Title: Ras64B – Ras-like protein 2, Drosophila melanogaster

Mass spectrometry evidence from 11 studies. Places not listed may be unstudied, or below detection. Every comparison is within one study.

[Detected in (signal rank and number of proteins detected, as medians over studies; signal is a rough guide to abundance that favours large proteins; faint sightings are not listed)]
- female reproductive tract | #520 of 1700 (1 study)
- prepupa | #1200 of 6900 (1 study)
- S2R+ cells | #1400 of 4200 (1 study)
- whole body | #1300 of 3100 (3 studies, 1100 to 1300)
- head | #1800 of 5300 (3 studies, 960 to 2100)
- male accessory gland | #1000 of 1600 (1 study)
- testis | #2600 of 5700 (1 study)

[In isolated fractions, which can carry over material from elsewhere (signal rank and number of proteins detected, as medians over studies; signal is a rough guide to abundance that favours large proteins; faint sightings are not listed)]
- L2-4 cells, soluble nuclear extract | #900 of 3800 (1 study)
- L2-4 cells, membranes | #960 of 3900 (1 study)
- L2-4 cells, chromatin | #950 of 3400 (1 study)
- L2-4 cells, final pellet | #940 of 3300 (1 study)

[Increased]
- 0 h RPF vs -4 h RPF [midguts of w1118 Drosophila melanogaster animals]: 1.5-fold (n=4)